Alloxanic acid

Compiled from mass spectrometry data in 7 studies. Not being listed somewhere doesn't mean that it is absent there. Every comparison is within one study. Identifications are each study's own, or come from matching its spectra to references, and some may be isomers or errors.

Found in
blood plasma (Homo sapiens) — 2 studies
liver (Mus musculus) — 2 studies
liver (Homo sapiens) — 1 study
feces (Homo sapiens) — 1 study
cerebellum (Homo sapiens) — 1 study
inferior temporal gyrus (Homo sapiens) — 1 study
heart (Mus musculus) — 1 study

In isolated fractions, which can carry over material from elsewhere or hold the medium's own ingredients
cultured cells, culture medium (Escherichia coli) — 1 study